Title: ASAH2, Neutral ceramidase in Homo sapiens

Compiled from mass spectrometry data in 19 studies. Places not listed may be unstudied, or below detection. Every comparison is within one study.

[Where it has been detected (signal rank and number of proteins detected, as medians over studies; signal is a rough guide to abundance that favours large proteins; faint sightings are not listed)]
municipal wastewater influent (microbial community with Homo sapiens) — no. 30 of 9000 (1 study)
stool microbiome (microbial community with Homo sapiens) — no. 36 of 720 (1 study)
gut microbiome (microbial community with Homo sapiens) — no. 67 of 790 (1 study)
feces (microbial community with Homo sapiens) — no. 40 of 260 (5 studies, 28 to 110)
stool — no. 66 of 370 (1 study)
feces — no. 330 of 610 (1 study)
intestine — no. 890 of 2200 (1 study)
jejunal mucosa — no. 1900 of 6400 (1 study)
jejunal enterocytes — no. 1800 of 6200 (1 study)
HepG2 cells — no. 4300 of 7900 (4 studies, 1400 to 5200)

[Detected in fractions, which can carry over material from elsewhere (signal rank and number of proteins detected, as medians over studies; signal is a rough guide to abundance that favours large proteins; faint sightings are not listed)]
amniotic fluid, extracellular vesicles — no. 390 of 4100 (2 studies, 230 to 560)

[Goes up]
toxic epidermal necrolysis vs healthy skin [pan-cytokeratin-positive keratinocytes laser-microdissected from FFPE skin biopsies of people]: quantified only in TEN (n=5)
basal-out suspension culture vs Matrigel culture, both in differentiation medium for 6 days [human jejunal enteroids derived from adult stem cells]: quantified only in Basal-out enteroids (n=4)
apical-out suspension culture vs Matrigel culture, both in differentiation medium for 6 days [human jejunal enteroids derived from adult stem cells]: quantified only in Apical-out enteroids (n=4)

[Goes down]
term vs second trimester gestation [extracellular vesicles isolated from human amniotic fluid]: quantified only in Second trimester (n=6)